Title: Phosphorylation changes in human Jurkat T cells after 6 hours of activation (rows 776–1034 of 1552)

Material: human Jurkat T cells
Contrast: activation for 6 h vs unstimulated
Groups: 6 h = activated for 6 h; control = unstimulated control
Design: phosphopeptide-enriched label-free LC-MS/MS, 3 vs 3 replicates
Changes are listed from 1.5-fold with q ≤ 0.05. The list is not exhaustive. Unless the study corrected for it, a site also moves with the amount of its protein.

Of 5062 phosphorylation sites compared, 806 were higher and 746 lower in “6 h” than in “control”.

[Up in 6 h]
ABI1 S183 (Abl interactor 1) [Q8IZP0]  2.4x, 3/3 agree
HLTF S397 and/or S398 and/or S400 (Helicase-like transcription factor) [Q14527]  2.4x, 3/3 agree
DDX18 S86 (ATP-dependent RNA helicase DDX18) [Q9NVP1]  2.4x, 3/3 agree
CHAMP1 S308 (Chromosome alignment-maintaining phosphoprotein 1) [Q96JM3]  2.4x, 3/3 agree
MYEF2 S17 (Myelin expression factor 2) [Q9P2K5]  2.4x, 3/3 agree
RASAL3 S18 (RAS protein activator like-3) [Q86YV0]  2.4x, 3/3 agree
KIF20A S532 (Kinesin-like protein KIF20A) [O95235]  2.4x, 3/3 agree
ZC3H4 S1269 (Zinc finger CCCH domain-containing protein 4) [Q9UPT8]  2.4x, 2/2 agree
SRSF3 S138 and/or S140 (Serine/arginine-rich splicing factor 3) [P84103]  2.4x, 3/3 agree
BACH2 S337 (Transcription regulator protein BACH2) [Q9BYV9]  2.3x, 3/3 agree
VPS26B S304 (Vacuolar protein sorting-associated protein 26B) [Q4G0F5]  2.3x, 2/2 agree
SAMSN1 S90 (SAM domain-containing protein SAMSN-1) [Q9NSI8]  2.3x, 3/3 agree
CLK1 S140 (Dual specificity protein kinase CLK1) [P49759]  2.3x, 3/3 agree
HACD3 S135 (Very-long-chain (3R)-3-hydroxyacyl-CoA dehydratase 3) [Q9P035]  2.3x, 3/3 agree
ARHGAP30 S678 (Rho GTPase-activating protein 30) [Q7Z6I6]  2.3x, 3/3 agree
CHAMP1 S319 (Chromosome alignment-maintaining phosphoprotein 1) [Q96JM3]  2.3x, 3/3 agree
RB1 T821 (Retinoblastoma-associated protein) [P06400]  2.3x, 3/3 agree
SATB1 S47 (DNA-binding protein SATB1) [Q01826]  2.3x, 3/3 agree
KIF23 S902 (Kinesin-like protein KIF23) [Q02241]  2.3x, 3/3 agree
VAPA S214 (Vesicle-associated membrane protein-associated protein A) [Q9P0L0]  2.3x, 3/3 agree
CELF1 S28 (CUGBP Elav-like family member 1) [Q92879]  2.3x, 3/3 agree
ANAPC1 S686 (Anaphase-promoting complex subunit 1) [Q9H1A4]  2.3x, 3/3 agree
SLC16A1 S483 (Monocarboxylate transporter 1) [P53985]  2.3x, 3/3 agree
BCL7B S122 (B-cell CLL/lymphoma 7 protein family member B) [Q9BQE9]  2.3x, 3/3 agree
PALM2AKAP2 S624 (PALM2-AKAP2 fusion protein) [Q9Y2D5]  2.3x, 3/3 agree
RPL19 S189 (Large ribosomal subunit protein eL19) [P84098]  2.3x, 3/3 agree
TNRC6C S778 (Trinucleotide repeat-containing gene 6C protein) [Q9HCJ0]  2.3x, 2/2 agree
TOP2B S1424 (DNA topoisomerase 2-beta) [Q02880]  2.3x, 3/3 agree
SRRM2 S486 (Serine/arginine repetitive matrix protein 2) [Q9UQ35]  2.3x, 3/3 agree
CENPU S108 (Centromere protein U) [Q71F23]  2.3x, 3/3 agree
ARHGEF7 S518 (Rho guanine nucleotide exchange factor 7) [Q14155]  2.3x, 3/3 agree
TACC3 S434 (Transforming acidic coiled-coil-containing protein 3) [Q9Y6A5]  2.3x, 3/3 agree
LARP7 S298 (La-related protein 7) [Q4G0J3]  2.3x, 3/3 agree
SUN2 T107 and/or S112 and/or S113 (SUN domain-containing protein 2) [Q9UH99]  2.3x, 3/3 agree
SERBP1 S234 (SERPINE1 mRNA-binding protein 1) [Q8NC51]  2.3x, 3/3 agree
EIF4H S21 (Eukaryotic translation initiation factor 4H) [Q15056]  2.3x, 3/3 agree
C2orf49 S189 (Ashwin) [Q9BVC5]  2.3x, 3/3 agree
HSPH1 S809 (Heat shock protein 105 kDa) [Q92598]  2.3x, 3/3 agree
RAB11FIP1 S202 (Rab11 family-interacting protein 1) [Q6WKZ4]  2.2x, 3/3 agree
WASHC2A S498 (WASH complex subunit 2A) [Q641Q2]  2.2x, 3/3 agree
PHIP S674 (PH-interacting protein) [Q8WWQ0]  2.2x, 3/3 agree
LIMA1 S490 (LIM domain and actin-binding protein 1) [Q9UHB6]  2.2x, 3/3 agree
RRAS2 S186 (Ras-related protein R-Ras2) [P62070]  2.2x, 3/3 agree
NUP153 S687 (Nuclear pore complex protein Nup153) [P49790]  2.2x, 3/3 agree
EPB41L2 S598 (Band 4.1-like protein 2) [O43491]  2.2x, 2/2 agree
TOP2B S1550 (DNA topoisomerase 2-beta) [Q02880]  2.2x, 3/3 agree
ARK2N S67 (Protein ARK2N) [Q96B23]  2.2x, 3/3 agree
NUP98 S623 (Nuclear pore complex protein Nup98-Nup96) [P52948]  2.2x, 3/3 agree
RPL36AL S46 (Ribosomal protein eL42-like) [Q969Q0]  2.2x, 2/2 agree
PML S527 (Protein PML) [P29590]  2.2x, 3/3 agree
GRK2 S670 (Beta-adrenergic receptor kinase 1) [P25098]  2.2x, 3/3 agree
SFMBT1 S765 and/or S767 and/or S775 (Scm-like with four MBT domains protein 1) [Q9UHJ3]  2.2x, 3/3 agree
NUP153 S333 (Nuclear pore complex protein Nup153) [P49790]  2.2x, 2/2 agree
ING5 S148 (Inhibitor of growth protein 5) [Q8WYH8]  2.2x, 3/3 agree
PAXBP1 S262 (PAX3- and PAX7-binding protein 1) [Q9Y5B6]  2.2x, 3/3 agree
FAM169A S636 (Soluble lamin-associated protein of 75 kDa) [Q9Y6X4]  2.2x, 3/3 agree
OTUD4 S1006 (OTU domain-containing protein 4) [Q01804]  2.2x, 3/3 agree
DEF6 S590 (Differentially expressed in FDCP 6 homolog) [Q9H4E7]  2.2x, 3/3 agree
CNOT4 S432 (CCR4-NOT transcription complex subunit 4) [O95628]  2.2x, 3/3 agree
SNAP23 S110 (Synaptosomal-associated protein 23) [O00161]  2.2x, 3/3 agree
SRRM2 S1124 (Serine/arginine repetitive matrix protein 2) [Q9UQ35]  2.2x, 3/3 agree
H1-5 S2 (Histone H1.5) [P16401]  2.2x, 3/3 agree
ANAPC1 S688 (Anaphase-promoting complex subunit 1) [Q9H1A4]  2.2x, 3/3 agree
ACIN1 S243 (Apoptotic chromatin condensation inducer in the nucleus) [Q9UKV3]  2.2x, 3/3 agree
ZC3H18 S532 (Zinc finger CCCH domain-containing protein 18) [Q86VM9]  2.2x, 2/2 agree
LMNB2 S424 (Lamin-B2) [Q03252]  2.2x, 3/3 agree
NPM1 S254 (Nucleophosmin) [P06748]  2.2x, 3/3 agree
CTDSPL2 S28 (CTD small phosphatase-like protein 2) [Q05D32]  2.2x, 3/3 agree
NOP2 S786 (28S rRNA (cytosine(4447)-C(5))-methyltransferase) [P46087]  2.1x, 3/3 agree
CHAMP1 S427 (Chromosome alignment-maintaining phosphoprotein 1) [Q96JM3]  2.1x, 3/3 agree
ATXN2L S335 (Ataxin-2-like protein) [Q8WWM7]  2.1x, 3/3 agree
ABRAXAS1 S406 (BRCA1-A complex subunit Abraxas 1) [Q6UWZ7]  2.1x, 2/2 agree
PBRM1 S948 (Protein polybromo-1) [Q86U86]  2.1x, 2/2 agree
NKTR S379 (NK-tumor recognition protein) [P30414]  2.1x, 2/2 agree
HNRNPH1 S104 (Heterogeneous nuclear ribonucleoprotein H) [P31943]  2.1x, 3/3 agree
PPP1R18 S224 (Phostensin) [Q6NYC8]  2.1x, 3/3 agree
ABCC4 T646 (ATP-binding cassette sub-family C member 4) [O15439]  2.1x, 2/2 agree
RBM27 S128 (RNA-binding protein 27) [Q9P2N5]  2.1x, 2/2 agree
NELFE S51 (Negative elongation factor E) [P18615]  2.1x, 3/3 agree
PDS5B S1259 (Sister chromatid cohesion protein PDS5 homolog B) [Q9NTI5]  2.1x, 3/3 agree
H1-3 T147 (Histone H1.3) [P16402]  2.1x, 3/3 agree
PHRF1 S1371 (PHD and RING finger domain-containing protein 1) [Q9P1Y6]  2.1x, 3/3 agree
BRPF1 S860 (Peregrin) [P55201]  2.1x, 3/3 agree
KNL1 S1076 (Outer kinetochore KNL1 complex subunit KNL1) [Q8NG31]  2.1x, 3/3 agree
TOP2B S1526 (DNA topoisomerase 2-beta) [Q02880]  2.1x, 3/3 agree
SLC7A5 S31 (Large neutral amino acids transporter small subunit 1) [Q01650]  2.1x, 2/2 agree
RPL14 S139 (Large ribosomal subunit protein eL14) [P50914]  2.1x, 3/3 agree
SORBS3 S544 (Vinexin) [O60504]  2.1x, 3/3 agree
DENND1C S464 (DENN domain-containing protein 1C) [Q8IV53]  2.1x, 3/3 agree
NUP214 T437 (Nuclear pore complex protein Nup214) [P35658]  2.1x, 3/3 agree
ZC3HC1 S370 (Zinc finger C3HC-type protein 1) [Q86WB0]  2.1x, 3/3 agree
OSBPL8 S65 (Oxysterol-binding protein-related protein 8) [Q9BZF1]  2.1x, 3/3 agree
NFATC1 S233 (Nuclear factor of activated T-cells, cytoplasmic 1) [O95644]  2.1x, 3/3 agree
EPB41L2 S718 (Band 4.1-like protein 2) [O43491]  2.1x, 2/2 agree
SGO1 S461 (Shugoshin 1) [Q5FBB7]  2.1x, 3/3 agree
ATAD2B S16 (ATPase family AAA domain-containing protein 2B) [Q9ULI0]  2.1x, 3/3 agree
JMJD1C S320 (Probable JmjC domain-containing histone demethylation protein 2C) [Q15652]  2.1x, 3/3 agree
CDCA5 S75 (Sororin) [Q96FF9]  2.1x, 3/3 agree
LARP4 S583 (La-related protein 4) [Q71RC2]  2.1x, 2/2 agree
NUP214 S678 (Nuclear pore complex protein Nup214) [P35658]  2.1x, 3/3 agree
KIF23 T913 (Kinesin-like protein KIF23) [Q02241]  2.1x, 3/3 agree
POC5 S109 (Centrosomal protein POC5) [Q8NA72]  2.1x, 3/3 agree
GLYR1 S130 (Cytokine-like nuclear factor N-PAC) [Q49A26]  2.1x, 3/3 agree
DNMBP S1486 (Dynamin-binding protein) [Q6XZF7]  2.1x, 3/3 agree
PRPF38B S473 and/or S475 (Pre-mRNA-splicing factor 38B) [Q5VTL8]  2.1x, 3/3 agree
TOX4 S178 (TOX high mobility group box family member 4) [O94842]  2.1x, 3/3 agree
THOC5 S312 (THO complex subunit 5) [Q13769]  2.1x, 3/3 agree
THOC5 S314 (THO complex subunit 5) [Q13769]  2.1x, 3/3 agree
WDCP S468 (WD repeat and coiled-coil-containing protein) [Q9H6R7]  2.1x, 3/3 agree
CCDC86 S80 (Coiled-coil domain-containing protein 86) [Q9H6F5]  2x, 3/3 agree
SIPA1L1 S1549 (Signal-induced proliferation-associated 1-like protein 1) [O43166]  2x, 3/3 agree
SKA3 S155 (Spindle and kinetochore-associated protein 3) [Q8IX90]  2x, 3/3 agree
MIA2 S1202 and/or S1204 (Melanoma inhibitory activity protein 2) [Q96PC5]  2x, 2/2 agree
RSF1 S622 and/or S629 (Remodeling and spacing factor 1) [Q96T23]  2x, 3/3 agree
SF3B2 S309 (Splicing factor 3B subunit 2) [Q13435]  2x, 3/3 agree
RASAL3 S988 (RAS protein activator like-3) [Q86YV0]  2x, 3/3 agree
TXLNA S515 (Alpha-taxilin) [P40222]  2x, 3/3 agree
PRRC2C S1542 (Protein PRRC2C) [Q9Y520]  2x, 3/3 agree
C2CD5 S662 (C2 domain-containing protein 5) [Q86YS7]  2x, 3/3 agree
C2CD5 S659 (C2 domain-containing protein 5) [Q86YS7]  2x, 3/3 agree
CHAMP1 S452 (Chromosome alignment-maintaining phosphoprotein 1) [Q96JM3]  2x, 3/3 agree
BUD13 S197 and/or S201 (BUD13 homolog) [Q9BRD0]  2x, 3/3 agree
RBM23 S140 (Probable RNA-binding protein 23) [Q86U06]  2x, 2/2 agree
SRCAP S3016 (Helicase SRCAP) [Q6ZRS2]  2x, 3/3 agree
SENP7 S443 and/or S444 (Sentrin-specific protease 7) [Q9BQF6]  2x, 3/3 agree
CCDC86 S102 (Coiled-coil domain-containing protein 86) [Q9H6F5]  2x, 3/3 agree
SLC35B2 S427 (Adenosine 3'-phospho 5'-phosphosulfate transporter 1) [Q8TB61]  2x, 3/3 agree
ACIN1 S240 (Apoptotic chromatin condensation inducer in the nucleus) [Q9UKV3]  2x, 3/3 agree
BCL11B S789 (B-cell lymphoma/leukemia 11B) [Q9C0K0]  2x, 3/3 agree

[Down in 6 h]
CBFA2T2 S551 (Protein CBFA2T2) [O43439]  1.9x, 2/2 agree
EIF4B S445 (Eukaryotic translation initiation factor 4B) [P23588]  1.9x, 3/3 agree
SIPA1L1 S208 (Signal-induced proliferation-associated 1-like protein 1) [O43166]  1.9x, 3/3 agree
TLE3 T259 (Transducin-like enhancer protein 3) [Q04726]  1.9x, 2/2 agree
LIG1 T183 (DNA ligase 1) [P18858]  1.9x, 2/2 agree
NUCKS1 T202 and/or S204 (Nuclear ubiquitous casein and cyclin-dependent kinase substrate 1) [Q9H1E3]  1.9x, 3/3 agree
LIG1 S51 (DNA ligase 1) [P18858]  1.9x, 3/3 agree
CDC20 T106 (Cell division cycle protein 20 homolog) [Q12834]  1.9x, 3/3 agree
C8orf33 T19 (UPF0488 protein C8orf33) [Q9H7E9]  1.9x, 2/2 agree
RB1 S811 (Retinoblastoma-associated protein) [P06400]  1.9x, 3/3 agree
IRF2BP1 S436 (Interferon regulatory factor 2-binding protein 1) [Q8IU81]  1.9x, 3/3 agree
PRPF3 S619 (U4/U6 small nuclear ribonucleoprotein Prp3) [O43395]  1.9x, 3/3 agree
ABLIM1 S655 (Actin-binding LIM protein 1) [O14639]  1.9x, 3/3 agree
CDK17 S146 (Cyclin-dependent kinase 17) [Q00537]  1.9x, 3/3 agree
ETS1 S282 (Protein C-ets-1) [P14921]  1.9x, 3/3 agree
TNRC6B S879 (Trinucleotide repeat-containing gene 6B protein) [Q9UPQ9]  1.9x, 3/3 agree
ZNHIT6 S25 (Box C/D snoRNA protein 1) [Q9NWK9]  1.9x, 3/3 agree
PIKFYVE S307 (1-phosphatidylinositol 3-phosphate 5-kinase) [Q9Y2I7]  1.9x, 3/3 agree
RPS2 S264 (Small ribosomal subunit protein uS5) [P15880]  1.9x, 2/2 agree
UBXN7 S288 (UBX domain-containing protein 7) [O94888]  1.9x, 3/3 agree
CDC23 S588 (Cell division cycle protein 23 homolog) [Q9UJX2]  1.9x, 3/3 agree
CORO7 S462 (Coronin-7) [P57737]  1.9x, 3/3 agree
SF3B1 S217 (Splicing factor 3B subunit 1) [O75533]  1.9x, 3/3 agree
TCF12 S333 (Transcription factor 12) [Q99081]  1.9x, 3/3 agree
PLEKHA2 S184 (Pleckstrin homology domain-containing family A member 2) [Q9HB19]  1.9x, 2/2 agree
CTPS1 S575 (CTP synthase 1) [P17812]  1.9x, 3/3 agree
PGRMC1 S57 (Membrane-associated progesterone receptor component 1) [O00264]  1.9x, 3/3 agree
TCOF1 T983 (Treacle protein) [Q13428]  1.9x, 2/2 agree
SURF2 T190 (Surfeit locus protein 2) [Q15527]  1.9x, 3/3 agree
SMG7 S781 (Nonsense-mediated mRNA decay factor SMG7) [Q92540]  1.9x, 2/2 agree
HTATSF1 S494 (17S U2 SnRNP complex component HTATSF1) [O43719]  1.9x, 3/3 agree
SRSF5 S248 (Serine/arginine-rich splicing factor 5) [Q13243]  1.9x, 3/3 agree
FAM117A S207 (Protein FAM117A) [Q9C073]  1.9x, 3/3 agree
EIF4ENIF1 T668 (Eukaryotic translation initiation factor 4E transporter) [Q9NRA8]  1.9x, 3/3 agree
DOCK10 S1289 (Dedicator of cytokinesis protein 10) [Q96BY6]  1.9x, 3/3 agree
ROCK1 S1341 (Rho-associated protein kinase 1) [Q13464]  1.9x, 2/2 agree
BUD13 T123 (BUD13 homolog) [Q9BRD0]  1.9x, 3/3 agree
PDCD4 S94 (Programmed cell death protein 4) [Q53EL6]  1.9x, 3/3 agree
KIF4A S801 (Chromosome-associated kinesin KIF4A) [O95239]  1.9x, 3/3 agree
MOV10 S969 (Helicase MOV-10) [Q9HCE1]  1.9x, 3/3 agree
CENPN S282 (Centromere protein N) [Q96H22]  1.9x, 2/2 agree
LRRC14B T3 (Leucine-rich repeat-containing protein 14B) [A6NHZ5]  1.9x, 3/3 agree
RIPOR2 S21 (Rho family-interacting cell polarization regulator 2) [Q9Y4F9]  1.9x, 3/3 agree
HAUS6 T584 (HAUS augmin-like complex subunit 6) [Q7Z4H7]  1.9x, 3/3 agree
BIN2 S395 (Bridging integrator 2) [Q9UBW5]  1.9x, 3/3 agree
GTF2F1 S385 (General transcription factor IIF subunit 1) [P35269]  1.9x, 3/3 agree
BCR S354 (Breakpoint cluster region protein) [P11274]  1.9x, 3/3 agree
NUP153 S192 (Nuclear pore complex protein Nup153) [P49790]  1.9x, 3/3 agree
RFX7 T448 and/or S455 (DNA-binding protein RFX7) [Q2KHR2]  1.9x, 3/3 agree
MAP1S T638 and/or S640 (Microtubule-associated protein 1S) [Q66K74]  1.9x, 3/3 agree
PCYT1A S347 (Choline-phosphate cytidylyltransferase A) [P49585]  1.9x, 2/2 agree
MAP1S S657 (Microtubule-associated protein 1S) [Q66K74]  1.9x, 3/3 agree
HNRNPC S238 (Heterogeneous nuclear ribonucleoproteins C1/C2) [P07910]  1.9x, 3/3 agree
EPS15L1 S229 (Epidermal growth factor receptor substrate 15-like 1) [Q9UBC2]  1.9x, 3/3 agree
SRRM2 S2090 and/or T2092 (Serine/arginine repetitive matrix protein 2) [Q9UQ35]  1.9x, 3/3 agree
MAP1A S2617 (Microtubule-associated protein 1A) [P78559]  1.9x, 3/3 agree
GIGYF2 S201 (GRB10-interacting GYF protein 2) [Q6Y7W6]  1.9x, 3/3 agree
CDCA7L S21 (Cell division cycle-associated 7-like protein) [Q96GN5]  1.9x, 3/3 agree
ATAT1 S276 (Alpha-tubulin N-acetyltransferase 1) [Q5SQI0]  1.9x, 3/3 agree
TFDP2 S24 (Transcription factor Dp-2) [Q14188]  1.9x, 3/3 agree
PPP4R2 S226 (Serine/threonine-protein phosphatase 4 regulatory subunit 2) [Q9NY27]  1.9x, 3/3 agree
TP53BP1 S809 (TP53-binding protein 1) [Q12888]  1.9x, 3/3 agree
LUC7L2 S378 (Putative RNA-binding protein Luc7-like 2) [Q9Y383]  1.9x, 2/2 agree
ARGLU1 S77 (Arginine and glutamate-rich protein 1) [Q9NWB6]  1.9x, 3/3 agree
ACAP1 T739 (Arf-GAP with coiled-coil, ANK repeat and PH domain-containing protein 1) [Q15027]  1.9x, 3/3 agree
PCM1 S960 (Pericentriolar material 1 protein) [Q15154]  1.9x, 3/3 agree
MOB1A S2 (MOB kinase activator 1A) [Q9H8S9]  1.8x, 3/3 agree
MDC1 T331 (Mediator of DNA damage checkpoint protein 1) [Q14676]  1.8x, 3/3 agree
PCM1 S1958 (Pericentriolar material 1 protein) [Q15154]  1.8x, 3/3 agree
MEPCE T213 (7SK snRNA methylphosphate capping enzyme) [Q7L2J0]  1.8x, 3/3 agree
TTC1 S83 (Tetratricopeptide repeat protein 1) [Q99614]  1.8x, 3/3 agree
PPM1H S124 (Protein phosphatase 1H) [Q9ULR3]  1.8x, 3/3 agree
RPS6KB1 S447 (Ribosomal protein S6 kinase beta-1) [P23443]  1.8x, 3/3 agree
FOXK1 S213 (Forkhead box protein K1) [P85037]  1.8x, 3/3 agree
SON S283 (Protein SON) [P18583]  1.8x, 3/3 agree
CCZ1 S266 (Vacuolar fusion protein CCZ1 homolog) [P86791]  1.8x, 3/3 agree
HELLS S503 (Lymphoid-specific helicase) [Q9NRZ9]  1.8x, 3/3 agree
TERF1 S7 (Telomeric repeat-binding factor 1) [P54274]  1.8x, 2/2 agree
PML S403 (Protein PML) [P29590]  1.8x, 3/3 agree
AKAP13 S1645 (A-kinase anchor protein 13) [Q12802]  1.8x, 3/3 agree
COPB2 S859 (Coatomer subunit beta') [P35606]  1.8x, 3/3 agree
PHC3 S263 (Polyhomeotic-like protein 3) [Q8NDX5]  1.8x, 3/3 agree
NMT2 S38 (Glycylpeptide N-tetradecanoyltransferase 2) [O60551]  1.8x, 3/3 agree
CDK11A S271 (Cyclin-dependent kinase 11A) [Q9UQ88]  1.8x, 3/3 agree
RB1 T356 (Retinoblastoma-associated protein) [P06400]  1.8x, 3/3 agree
ADGB T1333 (Androglobin) [Q8N7X0]  1.8x, 3/3 agree
HERC1 S1521 (Probable E3 ubiquitin-protein ligase HERC1) [Q15751]  1.8x, 2/2 agree
HSP90AA1 S263 (Heat shock protein HSP 90-alpha) [P07900]  1.8x, 3/3 agree
CRTC3 S370 (CREB-regulated transcription coactivator 3) [Q6UUV7]  1.8x, 3/3 agree
SPEN S1062 (Msx2-interacting protein) [Q96T58]  1.8x, 2/2 agree
RERE S656 (Arginine-glutamic acid dipeptide repeats protein) [Q9P2R6]  1.8x, 3/3 agree
LEMD2 S138 (LEM domain-containing protein 2) [Q8NC56]  1.8x, 3/3 agree
RIOK1 S22 (Serine/threonine-protein kinase RIO1) [Q9BRS2]  1.8x, 3/3 agree
TLK2 S99 (Serine/threonine-protein kinase tousled-like 2) [Q86UE8]  1.8x, 3/3 agree
CDK12 S383 and/or S385 (Cyclin-dependent kinase 12) [Q9NYV4]  1.8x, 3/3 agree
GFPT1 S261 (Glutamine--fructose-6-phosphate aminotransferase [isomerizing] 1) [Q06210]  1.8x, 3/3 agree
MYO18A S2041 and/or S2043 (Unconventional myosin-XVIIIa) [Q92614]  1.8x, 3/3 agree
JPT1 S87 (Jupiter microtubule associated homolog 1) [Q9UK76]  1.8x, 3/3 agree
PGM1 S117 (Phosphoglucomutase-1) [P36871]  1.8x, 3/3 agree
BOD1L1 S800 (Biorientation of chromosomes in cell division protein 1-like 1) [Q8NFC6]  1.8x, 2/2 agree
NOB1 S201 (RNA-binding protein NOB1) [Q9ULX3]  1.8x, 3/3 agree
CLK3 S135 (Dual specificity protein kinase CLK3) [P49761]  1.8x, 3/3 agree
RB1 S807 (Retinoblastoma-associated protein) [P06400]  1.8x, 3/3 agree
PSMG1 T18 (Proteasome assembly chaperone 1) [O95456]  1.8x, 3/3 agree
HJURP S520 (Holliday junction recognition protein) [Q8NCD3]  1.8x, 3/3 agree
HTATSF1 S676 (17S U2 SnRNP complex component HTATSF1) [O43719]  1.8x, 3/3 agree
NFATC2 S856 (Nuclear factor of activated T-cells, cytoplasmic 2) [Q13469]  1.8x, 3/3 agree
CIAPIN1 S183 (Anamorsin) [Q6FI81]  1.8x, 2/2 agree
C2CD2L S662 (Phospholipid transfer protein C2CD2L) [O14523]  1.8x, 2/2 agree
TRIM28 S697 (Transcription intermediary factor 1-beta) [Q13263]  1.8x, 2/2 agree
EDC3 S161 (Enhancer of mRNA-decapping protein 3) [Q96F86]  1.8x, 3/3 agree
BCL9 S687 (B-cell CLL/lymphoma 9 protein) [O00512]  1.8x, 2/2 agree
CXorf38 T314 (Uncharacterized protein CXorf38) [Q8TB03]  1.8x, 3/3 agree
FAM117B S391 (Protein FAM117B) [Q6P1L5]  1.8x, 2/2 agree
PCM1 S1730 (Pericentriolar material 1 protein) [Q15154]  1.8x, 3/3 agree
CNR2 S352 (Cannabinoid receptor 2) [P34972]  1.8x, 3/3 agree
HTATSF1 S721 (17S U2 SnRNP complex component HTATSF1) [O43719]  1.8x, 3/3 agree
SYNJ1 S1565 (Synaptojanin-1) [O43426]  1.8x, 3/3 agree
UBAP2L S605 (Ubiquitin-associated protein 2-like) [Q14157]  1.8x, 3/3 agree
C1QBP S213 (Complement component 1 Q subcomponent-binding protein, mitochondrial) [Q07021]  1.8x, 3/3 agree
KIAA0930 S304 (Uncharacterized protein KIAA0930) [Q6ICG6]  1.8x, 3/3 agree
SLC4A7 S407 (Sodium bicarbonate cotransporter 3) [Q9Y6M7]  1.8x, 3/3 agree
ARL6IP4 S55 (ADP-ribosylation factor-like protein 6-interacting protein 4) [Q66PJ3]  1.8x, 3/3 agree
HNRNPK S379 (Heterogeneous nuclear ribonucleoprotein K) [P61978]  1.8x, 3/3 agree
CHD8 S2519 (Chromodomain-helicase-DNA-binding protein 8) [Q9HCK8]  1.8x, 3/3 agree
ZRANB2 S153 (Zinc finger Ran-binding domain-containing protein 2) [O95218]  1.8x, 3/3 agree
SF3B1 T227 (Splicing factor 3B subunit 1) [O75533]  1.8x, 3/3 agree
RAD51AP1 T66 (RAD51-associated protein 1) [Q96B01]  1.8x, 2/2 agree
KLC4 S590 (Kinesin light chain 4) [Q9NSK0]  1.8x, 3/3 agree
LEO1 S162 (RNA polymerase-associated protein LEO1) [Q8WVC0]  1.8x, 3/3 agree